**Small molecules identified in oolong tea leaves (Camellia sinensis)**

Two oolong teas, an Orchid Oolong and a Bao Zhong, were extracted with ethanol and profiled by reversed-phase LC-MS/MS in positive ion mode. Oolong is a partly oxidized tea, between green and black tea in processing. Compounds were named by matching fragment spectra against reference libraries.

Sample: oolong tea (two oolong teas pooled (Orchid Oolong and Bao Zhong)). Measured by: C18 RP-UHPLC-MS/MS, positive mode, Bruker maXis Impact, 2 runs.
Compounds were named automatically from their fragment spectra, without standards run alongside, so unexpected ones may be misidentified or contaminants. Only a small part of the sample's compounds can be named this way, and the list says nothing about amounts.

{"metabolite": "Afzelechin", "runs_seen_in": "2/2"}
{"metabolite": "Epigallocatechin", "runs_seen_in": "2/2"}
{"metabolite": "Phenylalanine", "runs_seen_in": "2/2"}
{"metabolite": "Theobromine", "runs_seen_in": "2/2"}
{"metabolite": "Tryptophan", "runs_seen_in": "2/2"}
{"metabolite": "12-Hydroxyjasmonic acid", "runs_seen_in": "1/2"}
{"metabolite": "5'-Deoxy-5'-(methylsulfinyl)adenosine", "runs_seen_in": "1/2"}
{"metabolite": "Loliolide", "runs_seen_in": "1/2"}
{"metabolite": "Tyrosine", "runs_seen_in": "1/2"}

The flavan-3-ols epigallocatechin and afzelechin were matched, along with theobromine, a purine alkaloid that the tea plant converts into caffeine. Loliolide, a carotenoid breakdown product found in many leaves, and a jasmonate derivative are also listed.